**Trypanosoma cruzi Tc00.1047053511899.40, 2-amino-3-ketobutyrate coenzyme A ligase, putative**

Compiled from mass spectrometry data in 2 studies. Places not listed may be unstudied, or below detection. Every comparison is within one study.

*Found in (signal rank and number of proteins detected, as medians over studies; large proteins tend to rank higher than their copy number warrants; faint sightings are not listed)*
- cultured cells [rank 21 of 3200 (1 study)]
- cultured cells (Trypanosoma cruzi with Rattus norvegicus) [rank 340 of 3100 (1 study)]
- epimastigotes [rank 1300 of 7500 (1 study)]
- amastigotes [rank 1500 of 4700 (1 study)]
- trypomastigotes [rank 1500 of 3400 (1 study)]

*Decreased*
- Trypanosoma cruzi Sylvio X10 amastigotes purified from infected H9-C2 cardiomyocyte cultures vs Trypanosoma cruzi Sylvio X10 epimastigotes from axenic culture | amastigotes vs epimastigotes | 4.9x (n=4)